**Bacteroides thetaiotaomicron rimP (Ribosome maturation factor RimP)**

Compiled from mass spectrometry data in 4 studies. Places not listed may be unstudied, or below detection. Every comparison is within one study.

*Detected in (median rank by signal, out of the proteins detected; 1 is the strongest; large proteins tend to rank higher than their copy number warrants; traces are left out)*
- cultured cells; no. 790 of 1900 (4 studies, 350 to 1300)
- cultured cells (Bacteroides thetaiotaomicron with Agathobacter rectalis); no. 1200 of 2000 (1 study)

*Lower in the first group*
- Bacteroides thetaiotaomicron VPI-5482 cultures in minimal medium; egg-white protein vs glucose as sole carbon source: 2.1× (n=3)
- Bacteroides thetaiotaomicron VPI-5482 cultures in minimal medium; mucin vs glucose as sole carbon source: 2.1× (n=3)
- Bacteroides thetaiotaomicron VPI-5482 cultures in minimal medium; soy protein vs glucose as sole carbon source: 2.5× (n=3)